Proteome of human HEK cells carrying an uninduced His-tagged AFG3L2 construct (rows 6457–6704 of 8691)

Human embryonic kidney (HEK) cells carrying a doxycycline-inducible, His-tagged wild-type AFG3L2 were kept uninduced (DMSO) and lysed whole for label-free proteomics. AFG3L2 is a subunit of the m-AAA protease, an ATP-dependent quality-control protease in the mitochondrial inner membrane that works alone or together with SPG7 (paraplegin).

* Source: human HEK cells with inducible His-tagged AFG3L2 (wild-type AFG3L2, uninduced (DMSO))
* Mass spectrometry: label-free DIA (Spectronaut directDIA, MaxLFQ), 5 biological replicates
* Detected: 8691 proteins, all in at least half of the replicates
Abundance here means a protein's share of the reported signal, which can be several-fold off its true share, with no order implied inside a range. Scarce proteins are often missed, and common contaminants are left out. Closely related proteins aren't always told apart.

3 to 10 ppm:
* Bile salt export pump (ABCB11)
* Phospholipase ABHD3 (ABHD3)
* Protein Abitram (ABITRAM)
* Acyl-CoA synthetase short-chain family member 3, mitochondrial (ACSS3)
* Activity-dependent neuroprotector homeobox protein 2 (ADNP2)
* AF4/FMR2 family member 3 (AFF3)
* Arf-GAP with GTPase, ANK repeat and PH domain-containing protein 1 (AGAP1)
* Transcription factor Gibbin (AHDC1)
* Ankyrin repeat domain-containing protein 40 (ANKRD40)
* AP-3 complex subunit beta-2 (AP3B2)
* Rho guanine nucleotide exchange factor 28 (ARHGEF28)
* Armadillo repeat-containing X-linked protein 2 (ARMCX2)
* Arylsulfatase B (ARSB)
* Histone-lysine N-methyltransferase ASH1L (ASH1L)
* ATPase inhibitor, mitochondrial (ATP5IF1)
* Axin-1 (AXIN1)
* Protein PTHB1 (BBS9)
* Bone morphogenetic protein receptor type-1B (BMPR1B)
* Protein C1orf43 (C1orf43)
* CaM kinase-like vesicle-associated protein (CAMKV)
* Caspase recruitment domain-containing protein 19 (CARD19)
* Cytosolic arginine sensor for mTORC1 subunit 2 (CASTOR2)
* Coiled-coil domain-containing protein 137 (CCDC137)
* Coiled-coil domain-containing protein 14 (CCDC14)
* Cyclin-L2 (CCNL2)
* Cadherin EGF LAG seven-pass G-type receptor 1 (CELSR1)
* Carbohydrate sulfotransferase 12 (CHST12)
* Calsyntenin-1 (CLSTN1)
* COMM domain-containing protein 7 (COMMD7)
* Protein cramped-like (CRAMP1)
* Carboxy-terminal domain RNA polymerase II polypeptide A small phosphatase 2 (CTDSP2)
* Cytochrome P450 7B1 (CYP7B1)
* Discoidin, CUB and LCCL domain-containing protein 2 (DCBLD2)
* Doublecortin domain-containing protein 2 (DCDC2)
* Differentially expressed in FDCP 8 homolog (DEF8)
* DEP domain-containing protein 7 (DEPDC7)
* Rho GTPase-activating protein 7 (DLC1)
* Dematin (DMTN)
* DnaJ homolog subfamily B member 14 (DNAJB14)
* RNA/RNP complex-1-interacting phosphatase (DUSP11)
* Eukaryotic translation initiation factor 1b (EIF1B/EIF1)
* Eukaryotic translation initiation factor 2-alpha kinase 1 (EIF2AK1)
* EARP and GARP complex-interacting protein 1 (EIPR1)
* Very long chain fatty acid elongase 4 (ELOVL4)
* ER membrane protein complex subunit 3 (EMC3)
* Homeobox protein engrailed-2 (EN2)
* Ectopic P granules protein 5 homolog (EPG5)
* Nuclease EXOG, mitochondrial (EXOG)
* Coagulation factor XIII A chain (F13A1)
* Proteinase-activated receptor 2 (F2RL1)
* Protein FAM219A (FAM219A)
* Protein FAM83H (FAM83H)
* Fanconi anemia group E protein (FANCE)
* F-box/LRR-repeat protein 6 (FBXL6)
* F-box only protein 6 (FBXO6)
* F-box/WD repeat-containing protein 5 (FBXW5)
* Fasciculation and elongation protein zeta-2 (FEZ2)
* Fibroblast growth factor receptor 3 (FGFR3)
* FH1/FH2 domain-containing protein 3 (FHOD3)
* Forkhead box protein M1 (FOXM1)
* Frizzled-6 (FZD6)
* GH3 domain-containing protein (GHDC)
* Guanine nucleotide-binding protein subunit alpha-12 (GNA12)
* G-protein coupled receptor family C group 5 member B (GPRC5B)
* GRAM domain-containing protein 4 (GRAMD4)
* Glutathione S-transferase A4 (GSTA4)
* Maleylacetoacetate isomerase (GSTZ1)
* General transcription factor IIH subunit 1 (GTF2H1)
* Protein GUCD1 (GUCD1)
* Histone H1t (H1-6)
* Intracellular hyaluronan-binding protein 4 (HABP4)
* E3 ubiquitin-protein ligase HACE1 (HACE1)
* Histone deacetylase 7 (HDAC7)
* Heme-binding protein 1 (HEBP1)
* Protein HEXIM2 (HEXIM2)
* HLA class I histocompatibility antigen, alpha chain E (HLA-E)
* Homeobox protein Hox-C10 (HOXC10)
* Hyccin (HYCC1)
* Hydroxylysine kinase (HYKK)
* Interleukin-1 receptor accessory protein (IL1RAP)
* Phosphatidylinositol polyphosphate 5-phosphatase type IV (INPP5E)
* IQ calmodulin-binding motif-containing protein 1 (IQCB1)
* Histone acetyltransferase KAT5 (KAT5)
* Kelch repeat and BTB domain-containing protein 8 (KBTBD8)
* BTB/POZ domain-containing protein KCTD17 (KCTD17)
* Lysine-specific demethylase 4B (KDM4B)
* Lysine-specific demethylase 4D (KDM4D)
* Putative monooxygenase p33MONOX (KIAA1191)
* Laminin subunit alpha-1 (LAMA1)
* Xylosyl- and glucuronyltransferase LARGE1 (LARGE1)
* Leukocyte receptor cluster member 8 (LENG8)
* Galectin-3 (LGALS3)
* Leucine-rich repeats and immunoglobulin-like domains protein 2 (LRIG2)
* Lysosomal-trafficking regulator (LYST)
* Mannosyl-oligosaccharide 1,2-alpha-mannosidase IC (MAN1C1)
* MAP kinase-activated protein kinase 5 (MAPKAPK5)
* E3 ubiquitin-protein ligase Mdm2 (MDM2)
* Myocyte-specific enhancer factor 2A (MEF2A)
* Myocyte-specific enhancer factor 2C (MEF2C)
* 12S rRNA N(4)-cytidine methyltransferase METTL15 (METTL15)
* Histidine protein methyltransferase 1 homolog (METTL18)
* Alpha-1,3-mannosyl-glycoprotein 4-beta-N-acetylglucosaminyltransferase B (MGAT4B)
* Large ribosomal subunit protein mL40 (MRPL40)
* Myb/SANT-like DNA-binding domain-containing protein 7 (MSANTD7)
* Metal regulatory transcription factor 1 (MTF1)
* Unconventional myosin-Vc (MYO5C)
* NEDD4-binding protein 2 (N4BP2)
* Protein NATD1 (NATD1)
* Neurobeachin-like protein 2 (NBEAL2)
* Nuclear receptor coactivator 4 (NCOA4)
* Nuclear distribution protein nudE-like 1 (NDEL1)
* Nebulette (NEBL)
* Nectin-2 (NECTIN2)
* Serine/threonine-protein kinase Nek2 (NEK2)
* H/ACA ribonucleoprotein complex subunit 2 (NHP2)
* Carboxyl-terminal PDZ ligand of neuronal nitric oxide synthase protein (NOS1AP)
* Ribosyldihydronicotinamide dehydrogenase [quinone] (NQO2)
* Nuclear receptor subfamily 2 group C member 1 (NR2C1)
* Outer dynein arm-docking complex subunit 2 (ODAD2)
* Osteoclast-stimulating factor 1 (OSTF1)
* Platelet-activating factor acetylhydrolase 2, cytoplasmic (PAFAH2)
* Protein mono-ADP-ribosyltransferase PARP9 (PARP9)
* Paired box protein Pax-7 (PAX7)
* All trans-polyprenyl-diphosphate synthase PDSS1 (PDSS1)
* Peroxisomal trans-2-enoyl-CoA reductase (PECR)
* Peroxisomal membrane protein PEX16 (PEX16)
* GPI-N-acetylgalactosamine transferase PGAP4 (PGAP4)
* Phosphatase and actin regulator 2 (PHACTR2)
* PHD finger protein 20 (PHF20)
* PRKCA-binding protein (PICK1)
* 1-phosphatidylinositol 4,5-bisphosphate phosphodiesterase eta-1 (PLCH1)
* Pleckstrin homology domain-containing family A member 6 (PLEKHA6)
* Plexin-A2 (PLXNA2)
* Plexin-A3 (PLXNA3)
* Patatin-like phospholipase domain-containing protein 2 (PNPLA2)
* Inositol hexakisphosphate and diphosphoinositol-pentakisphosphate kinase 1 (PPIP5K1)
* Proline-rich protein 3 (PRR3)
* tRNA pseudouridine(38/39) synthase (PUS3)
* Ras-related protein Rab-32 (RAB32)
* Ras-related protein Rab-39B (RAB39B)
* Ran-binding protein 6 (RANBP6)
* Ras association domain-containing protein 5 (RASSF5)
* RNA binding protein fox-1 homolog 3 (RBFOX3/RBFOX2/RBFOX1)
* Retinoblastoma-like protein 2 (RBL2)
* RNA-binding protein 45 (RBM45)
* RNA-binding motif, single-stranded-interacting protein 1 (RBMS1)
* Roquin-2 (RC3H2)
* Calcipressin-3 (RCAN3)
* REST corepressor 2 (RCOR2)
* Regulator of G-protein signaling 12 (RGS12)
* Rhomboid domain-containing protein 2 (RHBDD2)
* Antiviral innate immune response receptor RIG-I (RIGI)
* Ribonuclease T2 (RNASET2)
* E3 ubiquitin-protein ligase RNF146 (RNF146)
* E3 ubiquitin-protein ligase RNF4 (RNF4)
* Protein XRP2 (RP2)
* Protein fantom (RPGRIP1L)
* Ribosomal protein eS27-like (RPS27L)
* Ribosomal RNA-processing protein 7 homolog A (RRP7A)
* Reticulon-4 receptor-like 2 (RTN4RL2)
* Sodium channel and clathrin linker 1 (SCLT1)
* Serologically defined colon cancer antigen 8 (SDCCAG8)
* Sentrin-specific protease 7 (SENP7)
* Small G protein signaling modulator 3 (SGSM3)
* SH3 domain-binding protein 5 (SH3BP5)
* Sialin (SLC17A5)
* Long-chain fatty acid transport protein 1 (SLC27A1)
* Solute carrier family 2, facilitated glucose transporter member 3 (SLC2A3)
* Multidrug and toxin extrusion protein 1 (SLC47A1)
* Sodium- and chloride-dependent taurine transporter (SLC6A6)
* Sphingomyelin phosphodiesterase (SMPD1)
* Sorting nexin-14 (SNX14)
* Sphingosine kinase 2 (SPHK2)
* Spondin-1 (SPON1)
* Signal peptide peptidase-like 2B (SPPL2B)
* SCL-interrupting locus protein (STIL)
* Serine/threonine-protein kinase 16 (STK16)
* CST complex subunit STN1 (STN1)
* Stonin-1 (STON1)
* Syntaxin-binding protein 6 (STXBP6)
* TATA box-binding protein-associated factor RNA polymerase I subunit B (TAF1B)
* Transcription factor E2-alpha (TCF3)
* Transcriptional enhancer factor TEF-1 (TEAD1)
* Poly(A) RNA polymerase GLD2 (TENT2)
* Transcription factor Dp-2 (TFDP2)
* THAP domain-containing protein 7 (THAP7)
* Mitochondrial import inner membrane translocase subunit Tim8 B (TIMM8B)
* Mitochondrial import inner membrane translocase subunit Tim9 (TIMM9)
* Transmembrane 9 superfamily member 4 (TM9SF4)
* Transmembrane protein 183A (TMEM183A)
* Transmembrane protein 59 (TMEM59)
* Tumor necrosis factor receptor superfamily member 1A (TNFRSF1A)
* Activated CDC42 kinase 1 (TNK2)
* Mitochondrial import receptor subunit TOM40B (TOMM40L)
* Tripeptidyl-peptidase 1 (TPP1)
* TNF receptor-associated factor 5 (TRAF5)
* Teashirt homolog 3 (TSHZ3)
* Ubiquitin-conjugating enzyme E2 variant 3 (UEVLD)
* Vesicle-associated membrane protein 2 (VAMP2)
* YEATS domain-containing protein 4 (YEATS4)
* Zinc finger and BTB domain-containing protein 18 (ZBTB18)
* AN1-type zinc finger protein 6 (ZFAND6)
* Zinc finger protein 131 (ZNF131)
* Transcriptional repressor RHIT (ZNF205)
* Zinc finger protein 337 (ZNF337)
* Zinc finger protein 446 (ZNF446)
* Zinc finger protein 780B (ZNF780B)
* Zinc finger protein 814 (ZNF814)
* Ubiquitin thioesterase ZRANB1 (ZRANB1)

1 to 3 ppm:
* (Lyso)-N-acylphosphatidylethanolamine lipase (ABHD4)
* Beta-1,4-galactosyltransferase 7 (B4GALT7)
* Cyclin-dependent kinase 17 (CDK17)
* Centrosomal protein of 152 kDa (CEP152)
* COMM domain-containing protein 1 (COMMD1)
* Diacylglycerol kinase alpha (DGKA)
* Disco-interacting protein 2 homolog C (DIP2C)
* Diphthine--ammonia ligase (DPH6)
* Receptor tyrosine-protein kinase erbB-4 (ERBB4)
* Protein FAM184A (FAM184A)
* Ubiquitin-like FUBI-ribosomal protein eS30 fusion protein (FAU)
* F-box/LRR-repeat protein 15 (FBXL15)
* Fizzy-related protein homolog (FZR1)
* Katanin-interacting protein (KATNIP)
* Krueppel-like factor 3 (KLF3)
* Dual specificity mitogen-activated protein kinase kinase 3 (MAP2K3)
* Meiosis regulator and mRNA stability factor 1 (MARF1)
* Methionine-R-sulfoxide reductase B3 (MSRB3)
* Arylamine N-acetyltransferase 1 (NAT1)
* Neurobeachin-like protein 1 (NBEAL1)
* Protein N-terminal glutamine amidohydrolase (NTAQ1)
* GPI inositol-deacylase (PGAP1)
* Apoptosis-stimulating of p53 protein 1 (PPP1R13B)
* Retroelement silencing factor 1 (RESF1)
* Serine/threonine-protein kinase RIO3 (RIOK3)
* Rho-related GTP-binding protein RhoE (RND3)
* E3 ubiquitin ligase RNF121 (RNF121)
* Protein S100-A11 (S100A11)
* Small integral membrane protein 8 (SMIM8)
* Smoothelin (SMTN)
* snRNA-activating protein complex subunit 5 (SNAPC5)
* Serine/threonine/tyrosine-interacting protein (STYX)
* Trafficking protein particle complex subunit 2 (TRAPPC2/TRAPPC2B)
* Tripartite motif-containing protein 44 (TRIM44)
* Tetratricopeptide repeat protein 31 (TTC31)
* Xylulose kinase (XYLB)
* Zinc finger FYVE domain-containing protein 9 (ZFYVE9)
* Zinc finger protein 3 (ZNF3)
* Zinc finger protein 460 (ZNF460)